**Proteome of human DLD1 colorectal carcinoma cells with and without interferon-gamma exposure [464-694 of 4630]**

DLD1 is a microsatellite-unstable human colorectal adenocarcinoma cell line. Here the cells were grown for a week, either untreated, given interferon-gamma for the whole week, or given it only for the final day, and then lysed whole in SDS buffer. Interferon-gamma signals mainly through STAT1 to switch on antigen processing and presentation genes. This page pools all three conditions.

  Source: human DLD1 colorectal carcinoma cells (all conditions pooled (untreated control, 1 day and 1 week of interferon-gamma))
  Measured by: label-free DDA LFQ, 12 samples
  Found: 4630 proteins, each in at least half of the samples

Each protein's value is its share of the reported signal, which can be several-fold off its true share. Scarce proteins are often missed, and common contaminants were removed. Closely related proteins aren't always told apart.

{"gene": "SNRPD1", "amount (%)": 0.039, "seen in": "12/12"}
{"gene": "STOML2", "amount (%)": 0.039, "seen in": "12/12"}
{"gene": "USP5", "amount (%)": 0.039, "seen in": "12/12"}
{"gene": "ALDH18A1", "amount (%)": 0.039, "seen in": "12/12"}
{"gene": "CRAT", "amount (%)": 0.039, "seen in": "12/12"}
{"gene": "AKR1A1", "amount (%)": 0.039, "seen in": "12/12"}
{"gene": "MACROH2A1", "amount (%)": 0.039, "seen in": "12/12"}
{"gene": "TFRC", "amount (%)": 0.039, "seen in": "12/12"}
{"gene": "RRBP1", "amount (%)": 0.039, "seen in": "12/12"}
{"gene": "CTSD", "amount (%)": 0.039, "seen in": "12/12"}
{"gene": "SRRM2", "amount (%)": 0.038, "seen in": "12/12"}
{"gene": "PSMD12", "amount (%)": 0.038, "seen in": "12/12"}
{"gene": "LONP1", "amount (%)": 0.038, "seen in": "12/12"}
{"gene": "G3BP1", "amount (%)": 0.038, "seen in": "12/12"}
{"gene": "ERLIN2", "amount (%)": 0.038, "seen in": "12/12"}
{"gene": "ANP32A", "amount (%)": 0.038, "seen in": "12/12"}
{"gene": "HADH", "amount (%)": 0.038, "seen in": "12/12"}
{"gene": "RPL34", "amount (%)": 0.038, "seen in": "12/12"}
{"gene": "PRPF19", "amount (%)": 0.038, "seen in": "12/12"}
{"gene": "RPL26", "amount (%)": 0.038, "seen in": "12/12"}
{"gene": "STMN1", "amount (%)": 0.038, "seen in": "12/12"}
{"gene": "ITGB4", "amount (%)": 0.037, "seen in": "12/12"}
{"gene": "ACAA2", "amount (%)": 0.037, "seen in": "12/12"}
{"gene": "BSG", "amount (%)": 0.037, "seen in": "12/12"}
{"gene": "RNH1", "amount (%)": 0.037, "seen in": "12/12"}
{"gene": "RAB2A", "amount (%)": 0.037, "seen in": "12/12"}
{"gene": "EHD1", "amount (%)": 0.037, "seen in": "12/12"}
{"gene": "NACA", "amount (%)": 0.037, "seen in": "12/12"}
{"gene": "RPL19", "amount (%)": 0.037, "seen in": "12/12"}
{"gene": "TUBB8", "amount (%)": 0.037, "seen in": "12/12"}
{"gene": "SERPINH1", "amount (%)": 0.036, "seen in": "12/12"}
{"gene": "ETFA", "amount (%)": 0.036, "seen in": "12/12"}
{"gene": "HNRNPF", "amount (%)": 0.036, "seen in": "12/12"}
{"gene": "ABCE1", "amount (%)": 0.036, "seen in": "12/12"}
{"gene": "CAPZA1", "amount (%)": 0.036, "seen in": "12/12"}
{"gene": "EIF5B", "amount (%)": 0.036, "seen in": "12/12"}
{"gene": "RPL30", "amount (%)": 0.036, "seen in": "12/12"}
{"gene": "RPS27", "amount (%)": 0.036, "seen in": "12/12"}
{"gene": "ACO2", "amount (%)": 0.035, "seen in": "12/12"}
{"gene": "UBE2N/UBE2NL", "amount (%)": 0.035, "seen in": "12/12"}
{"gene": "HK2", "amount (%)": 0.035, "seen in": "12/12"}
{"gene": "MYBBP1A", "amount (%)": 0.035, "seen in": "12/12"}
{"gene": "GBP1", "amount (%)": 0.035, "seen in": "9/12"}
{"gene": "FARSB", "amount (%)": 0.035, "seen in": "12/12"}
{"gene": "FDPS", "amount (%)": 0.035, "seen in": "12/12"}
{"gene": "TRAP1", "amount (%)": 0.035, "seen in": "12/12"}
{"gene": "POR", "amount (%)": 0.034, "seen in": "12/12"}
{"gene": "UTP20", "amount (%)": 0.034, "seen in": "12/12"}
{"gene": "CPNE3", "amount (%)": 0.034, "seen in": "12/12"}
{"gene": "CTTN", "amount (%)": 0.034, "seen in": "12/12"}
{"gene": "ATP6V1A", "amount (%)": 0.034, "seen in": "12/12"}
{"gene": "PSMC6", "amount (%)": 0.034, "seen in": "12/12"}
{"gene": "ATP5PB", "amount (%)": 0.034, "seen in": "12/12"}
{"gene": "VPS35", "amount (%)": 0.034, "seen in": "12/12"}
{"gene": "MCM2", "amount (%)": 0.034, "seen in": "12/12"}
{"gene": "MCM4", "amount (%)": 0.034, "seen in": "12/12"}
{"gene": "MCM5", "amount (%)": 0.034, "seen in": "12/12"}
{"gene": "MCM3", "amount (%)": 0.034, "seen in": "12/12"}
{"gene": "OAT", "amount (%)": 0.034, "seen in": "12/12"}
{"gene": "TTLL12", "amount (%)": 0.034, "seen in": "12/12"}
{"gene": "PNP", "amount (%)": 0.034, "seen in": "12/12"}
{"gene": "MYO6", "amount (%)": 0.034, "seen in": "12/12"}
{"gene": "ERO1A", "amount (%)": 0.033, "seen in": "12/12"}
{"gene": "THRAP3", "amount (%)": 0.033, "seen in": "12/12"}
{"gene": "BLVRB", "amount (%)": 0.033, "seen in": "12/12"}
{"gene": "PSMB5", "amount (%)": 0.033, "seen in": "12/12"}
{"gene": "RPL31", "amount (%)": 0.033, "seen in": "12/12"}
{"gene": "RPS28", "amount (%)": 0.033, "seen in": "12/12"}
{"gene": "H2AZ2/H2AZ1", "amount (%)": 0.033, "seen in": "12/12"}
{"gene": "EPCAM", "amount (%)": 0.033, "seen in": "12/12"}
{"gene": "PTGES3", "amount (%)": 0.033, "seen in": "12/12"}
{"gene": "AIMP1", "amount (%)": 0.033, "seen in": "12/12"}
{"gene": "SF3A1", "amount (%)": 0.033, "seen in": "12/12"}
{"gene": "NQO1", "amount (%)": 0.033, "seen in": "12/12"}
{"gene": "SUB1", "amount (%)": 0.033, "seen in": "12/12"}
{"gene": "ASNS", "amount (%)": 0.033, "seen in": "12/12"}
{"gene": "PSMB6", "amount (%)": 0.033, "seen in": "12/12"}
{"gene": "FTH1", "amount (%)": 0.033, "seen in": "12/12"}
{"gene": "RHOA", "amount (%)": 0.033, "seen in": "12/12"}
{"gene": "GLRX3", "amount (%)": 0.032, "seen in": "12/12"}
{"gene": "APEH", "amount (%)": 0.032, "seen in": "12/12"}
{"gene": "NASP", "amount (%)": 0.032, "seen in": "12/12"}
{"gene": "UQCRC1", "amount (%)": 0.032, "seen in": "12/12"}
{"gene": "RPL32", "amount (%)": 0.032, "seen in": "12/12"}
{"gene": "SRSF2", "amount (%)": 0.032, "seen in": "12/12"}
{"gene": "SAR1A", "amount (%)": 0.032, "seen in": "12/12"}
{"gene": "PSMD5", "amount (%)": 0.032, "seen in": "12/12"}
{"gene": "GDI1", "amount (%)": 0.032, "seen in": "12/12"}
{"gene": "LGALS1", "amount (%)": 0.032, "seen in": "12/12"}
{"gene": "PLIN3", "amount (%)": 0.032, "seen in": "12/12"}
{"gene": "HPRT1", "amount (%)": 0.031, "seen in": "12/12"}
{"gene": "OSBP", "amount (%)": 0.031, "seen in": "12/12"}
{"gene": "EIF3L", "amount (%)": 0.031, "seen in": "12/12"}
{"gene": "ATP5PO", "amount (%)": 0.031, "seen in": "12/12"}
{"gene": "PFKL", "amount (%)": 0.031, "seen in": "12/12"}
{"gene": "LETM1", "amount (%)": 0.031, "seen in": "12/12"}
{"gene": "ALDOC", "amount (%)": 0.031, "seen in": "12/12"}
{"gene": "PSMB2", "amount (%)": 0.031, "seen in": "12/12"}
{"gene": "CCDC47", "amount (%)": 0.031, "seen in": "12/12"}
{"gene": "TXNL1", "amount (%)": 0.031, "seen in": "12/12"}
{"gene": "ARPC2", "amount (%)": 0.03, "seen in": "12/12"}
{"gene": "MYOF", "amount (%)": 0.03, "seen in": "12/12"}
{"gene": "ALYREF", "amount (%)": 0.03, "seen in": "12/12"}
{"gene": "DDB1", "amount (%)": 0.03, "seen in": "12/12"}
{"gene": "NANS", "amount (%)": 0.03, "seen in": "12/12"}
{"gene": "PSIP1", "amount (%)": 0.03, "seen in": "12/12"}
{"gene": "API5", "amount (%)": 0.03, "seen in": "12/12"}
{"gene": "UBE2L3/UBE2L5", "amount (%)": 0.03, "seen in": "12/12"}
{"gene": "PSMD6", "amount (%)": 0.03, "seen in": "12/12"}
{"gene": "NAP1L4", "amount (%)": 0.03, "seen in": "12/12"}
{"gene": "EIF3F", "amount (%)": 0.03, "seen in": "12/12"}
{"gene": "EPB41L2", "amount (%)": 0.03, "seen in": "12/12"}
{"gene": "GSTO1", "amount (%)": 0.03, "seen in": "12/12"}
{"gene": "NSUN2", "amount (%)": 0.03, "seen in": "12/12"}
{"gene": "TPM3", "amount (%)": 0.03, "seen in": "12/12"}
{"gene": "HSD17B4", "amount (%)": 0.029, "seen in": "12/12"}
{"gene": "SERPINB6", "amount (%)": 0.029, "seen in": "12/12"}
{"gene": "SNRPA", "amount (%)": 0.029, "seen in": "12/12"}
{"gene": "GSPT1", "amount (%)": 0.029, "seen in": "12/12"}
{"gene": "RPL36", "amount (%)": 0.029, "seen in": "12/12"}
{"gene": "TSN", "amount (%)": 0.029, "seen in": "12/12"}
{"gene": "PRDX4", "amount (%)": 0.029, "seen in": "12/12"}
{"gene": "DDOST", "amount (%)": 0.029, "seen in": "12/12"}
{"gene": "TPR", "amount (%)": 0.029, "seen in": "12/12"}
{"gene": "FSCN1", "amount (%)": 0.029, "seen in": "12/12"}
{"gene": "DIAPH1", "amount (%)": 0.029, "seen in": "12/12"}
{"gene": "RBM14", "amount (%)": 0.029, "seen in": "12/12"}
{"gene": "IDH2", "amount (%)": 0.029, "seen in": "12/12"}
{"gene": "RPS6KA1", "amount (%)": 0.029, "seen in": "12/12"}
{"gene": "GOLGB1", "amount (%)": 0.029, "seen in": "12/12"}
{"gene": "UPF1", "amount (%)": 0.028, "seen in": "12/12"}
{"gene": "PUF60", "amount (%)": 0.028, "seen in": "12/12"}
{"gene": "EIF4B", "amount (%)": 0.028, "seen in": "12/12"}
{"gene": "APOL2", "amount (%)": 0.028, "seen in": "12/12"}
{"gene": "MYH10", "amount (%)": 0.028, "seen in": "12/12"}
{"gene": "CTNND1", "amount (%)": 0.028, "seen in": "12/12"}
{"gene": "PSMB7", "amount (%)": 0.028, "seen in": "12/12"}
{"gene": "RBBP7", "amount (%)": 0.028, "seen in": "12/12"}
{"gene": "RCC1", "amount (%)": 0.028, "seen in": "12/12"}
{"gene": "NAT10", "amount (%)": 0.028, "seen in": "12/12"}
{"gene": "ERP29", "amount (%)": 0.028, "seen in": "12/12"}
{"gene": "GLOD4", "amount (%)": 0.028, "seen in": "12/12"}
{"gene": "EIF3I", "amount (%)": 0.027, "seen in": "12/12"}
{"gene": "SNRNP70", "amount (%)": 0.027, "seen in": "12/12"}
{"gene": "TUBB3", "amount (%)": 0.027, "seen in": "12/12"}
{"gene": "SRSF6", "amount (%)": 0.027, "seen in": "12/12"}
{"gene": "RPL28", "amount (%)": 0.027, "seen in": "12/12"}
{"gene": "MCM6", "amount (%)": 0.027, "seen in": "12/12"}
{"gene": "MCM7", "amount (%)": 0.027, "seen in": "12/12"}
{"gene": "EIF3D", "amount (%)": 0.027, "seen in": "12/12"}
{"gene": "IPO4", "amount (%)": 0.027, "seen in": "12/12"}
{"gene": "HMGB2", "amount (%)": 0.027, "seen in": "12/12"}
{"gene": "ATAD3A", "amount (%)": 0.027, "seen in": "12/12"}
{"gene": "FARSA", "amount (%)": 0.027, "seen in": "12/12"}
{"gene": "RPS23", "amount (%)": 0.027, "seen in": "12/12"}
{"gene": "PDCD11", "amount (%)": 0.027, "seen in": "12/12"}
{"gene": "H1-2", "amount (%)": 0.027, "seen in": "12/12"}
{"gene": "RAB5C", "amount (%)": 0.027, "seen in": "12/12"}
{"gene": "PAPSS1", "amount (%)": 0.027, "seen in": "12/12"}
{"gene": "RAP1B/RAP1BL", "amount (%)": 0.027, "seen in": "12/12"}
{"gene": "NUDT4B", "amount (%)": 0.026, "seen in": "8/12"}
{"gene": "ISG15", "amount (%)": 0.026, "seen in": "12/12"}
{"gene": "PRMT5", "amount (%)": 0.026, "seen in": "12/12"}
{"gene": "ETFB", "amount (%)": 0.026, "seen in": "12/12"}
{"gene": "AFG3L2", "amount (%)": 0.026, "seen in": "12/12"}
{"gene": "ME1", "amount (%)": 0.026, "seen in": "12/12"}
{"gene": "ME2", "amount (%)": 0.026, "seen in": "12/12"}
{"gene": "SARNP", "amount (%)": 0.026, "seen in": "12/12"}
{"gene": "GMPS", "amount (%)": 0.026, "seen in": "12/12"}
{"gene": "SEPTIN2", "amount (%)": 0.026, "seen in": "12/12"}
{"gene": "ARPC3", "amount (%)": 0.026, "seen in": "12/12"}
{"gene": "INF2", "amount (%)": 0.026, "seen in": "12/12"}
{"gene": "GSTM3", "amount (%)": 0.026, "seen in": "12/12"}
{"gene": "SUMO2/SUMO4/SUMO3", "amount (%)": 0.026, "seen in": "12/12"}
{"gene": "ARCN1", "amount (%)": 0.026, "seen in": "12/12"}
{"gene": "LARS1", "amount (%)": 0.026, "seen in": "12/12"}
{"gene": "PCMT1", "amount (%)": 0.026, "seen in": "12/12"}
{"gene": "RPS10", "amount (%)": 0.026, "seen in": "12/12"}
{"gene": "SEC61A1/SEC61A2", "amount (%)": 0.026, "seen in": "12/12"}
{"gene": "UBQLN1", "amount (%)": 0.026, "seen in": "12/12"}
{"gene": "AP2A1", "amount (%)": 0.026, "seen in": "12/12"}
{"gene": "SEC24C", "amount (%)": 0.025, "seen in": "12/12"}
{"gene": "ATP5F1C", "amount (%)": 0.025, "seen in": "12/12"}
{"gene": "CDC42", "amount (%)": 0.025, "seen in": "12/12"}
{"gene": "ARPC1B", "amount (%)": 0.025, "seen in": "12/12"}
{"gene": "TXNDC5", "amount (%)": 0.025, "seen in": "12/12"}
{"gene": "ETF1", "amount (%)": 0.025, "seen in": "12/12"}
{"gene": "SRSF7", "amount (%)": 0.025, "seen in": "12/12"}
{"gene": "SNRPD3", "amount (%)": 0.025, "seen in": "12/12"}
{"gene": "SAMHD1", "amount (%)": 0.025, "seen in": "12/12"}
{"gene": "ACAA1", "amount (%)": 0.025, "seen in": "12/12"}
{"gene": "HNRNPAB", "amount (%)": 0.025, "seen in": "12/12"}
{"gene": "NOP2", "amount (%)": 0.025, "seen in": "12/12"}
{"gene": "RPL18A", "amount (%)": 0.025, "seen in": "12/12"}
{"gene": "TPD52L2", "amount (%)": 0.025, "seen in": "12/12"}
{"gene": "CDK1", "amount (%)": 0.025, "seen in": "12/12"}
{"gene": "ALDH9A1", "amount (%)": 0.025, "seen in": "12/12"}
{"gene": "CBX3", "amount (%)": 0.025, "seen in": "12/12"}
{"gene": "CAPRIN1", "amount (%)": 0.025, "seen in": "12/12"}
{"gene": "MPST", "amount (%)": 0.025, "seen in": "12/12"}
{"gene": "GRHPR", "amount (%)": 0.025, "seen in": "12/12"}
{"gene": "MAT2A", "amount (%)": 0.025, "seen in": "12/12"}
{"gene": "DLST", "amount (%)": 0.025, "seen in": "12/12"}
{"gene": "RPL29", "amount (%)": 0.024, "seen in": "12/12"}
{"gene": "PABPC4", "amount (%)": 0.024, "seen in": "12/12"}
{"gene": "TOP2B", "amount (%)": 0.024, "seen in": "12/12"}
{"gene": "UBE2K", "amount (%)": 0.024, "seen in": "12/12"}
{"gene": "UGGT1", "amount (%)": 0.024, "seen in": "12/12"}
{"gene": "TMX1", "amount (%)": 0.024, "seen in": "12/12"}
{"gene": "ACIN1", "amount (%)": 0.024, "seen in": "12/12"}
{"gene": "SRRT", "amount (%)": 0.024, "seen in": "12/12"}
{"gene": "CLTA", "amount (%)": 0.024, "seen in": "12/12"}
{"gene": "BCLAF1", "amount (%)": 0.024, "seen in": "12/12"}
{"gene": "FUS", "amount (%)": 0.024, "seen in": "12/12"}
{"gene": "GRPEL1", "amount (%)": 0.024, "seen in": "12/12"}
{"gene": "PPP1R7", "amount (%)": 0.024, "seen in": "12/12"}
{"gene": "STAT3", "amount (%)": 0.024, "seen in": "12/12"}
{"gene": "RPS21", "amount (%)": 0.024, "seen in": "12/12"}
{"gene": "RRP12", "amount (%)": 0.024, "seen in": "12/12"}
{"gene": "DDX18", "amount (%)": 0.024, "seen in": "12/12"}
{"gene": "RPS15", "amount (%)": 0.024, "seen in": "12/12"}
{"gene": "AIFM1", "amount (%)": 0.024, "seen in": "12/12"}
{"gene": "HNRNPUL1", "amount (%)": 0.024, "seen in": "12/12"}
{"gene": "SAFB", "amount (%)": 0.024, "seen in": "12/12"}
{"gene": "APMAP", "amount (%)": 0.024, "seen in": "12/12"}
{"gene": "SMC1A", "amount (%)": 0.024, "seen in": "12/12"}
{"gene": "ANP32B", "amount (%)": 0.024, "seen in": "12/12"}
{"gene": "CARS1", "amount (%)": 0.024, "seen in": "12/12"}
{"gene": "SNX2", "amount (%)": 0.024, "seen in": "12/12"}
{"gene": "ESYT1", "amount (%)": 0.024, "seen in": "12/12"}
{"gene": "TOMM70", "amount (%)": 0.023, "seen in": "12/12"}